OPG040 (Superinfection exclusion protein) in Vaccinia virus

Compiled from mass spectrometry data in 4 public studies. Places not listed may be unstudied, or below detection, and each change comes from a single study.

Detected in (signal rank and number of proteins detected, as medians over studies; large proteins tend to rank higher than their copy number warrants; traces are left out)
HFFF-TERT fibroblasts (Homo sapiens with Vaccinia virus); #2000 of 6500 (2 studies, 1700 to 2200)
THP-1 macrophages (Homo sapiens with Vaccinia virus); #2900 of 7200 (1 study)

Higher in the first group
human HFFF-TERT fibroblasts; vaccinia virus 6 h vs 18 h mock: 8.7x (n=3)
human HFFF-TERT fibroblasts; vaccinia virus 8 h vs 18 h mock: 14x (n=3)
human HFFF-TERT fibroblasts; vaccinia virus 12 h vs 18 h mock: 21x (n=3)
human HFFF-TERT fibroblasts; vaccinia virus 18 h vs 18 h mock: 29x (n=3)
human HFFF-TERT fibroblasts, cell-surface glycoprotein enrichment; vaccinia virus infection (18 h) vs mock: 28x (n=2)
human HFFF-TERT telomerase-immortalised foreskin fibroblasts; MVA infection (2 h) vs mock-infected: 3.4x (n=2)
human HFFF-TERT telomerase-immortalised foreskin fibroblasts; MVA infection (4 h) vs mock-infected: 9.4x (n=2)
human HFFF-TERT telomerase-immortalised foreskin fibroblasts; MVA infection (8 h) vs mock-infected: 12x (n=2)
human HFFF-TERT telomerase-immortalised foreskin fibroblasts; MVA infection (12 h) vs mock-infected: 12x (n=2); this study has 2 more such comparisons
human PANC-1 pancreatic carcinoma cells; vvDD-IL15 vaccinia virus infection vs mock: 5.3x (n=4)
human PANC-1 pancreatic carcinoma cells; vvDD-IL2 vaccinia virus infection vs mock: 5.4x (n=4)
PMA-differentiated human THP-1 macrophages; MVA infection (4 h) vs mock-infected (4 h): 6.6x (n=2)
PMA-differentiated human THP-1 macrophages; MVA infection (12 h) vs mock-infected (12 h): 8.5x (n=2)
PMA-differentiated human THP-1 macrophages; MVA infection with cytosine arabinoside (12 h) vs mock-infected (12 h): 7.3x (n=2)